rps5p (30S ribosomal protein S5p) in Nitrososphaera viennensis [A0A060HQ02]

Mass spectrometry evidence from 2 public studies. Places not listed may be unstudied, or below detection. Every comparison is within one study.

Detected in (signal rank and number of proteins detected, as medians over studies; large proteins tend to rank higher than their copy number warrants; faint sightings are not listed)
- cultured cells — no. 59 of 1100 (2 studies, 49 to 69)

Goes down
- Nitrososphaera viennensis strain EN76 cultures | 0.1 mM vs 2 mM inorganic carbon, with catalase | 1.7-fold (n=9)
- Nitrososphaera viennensis strain EN76 cultures | 0 mM vs 0.25 mM inorganic carbon, with pyruvate | 1.5-fold (n=5)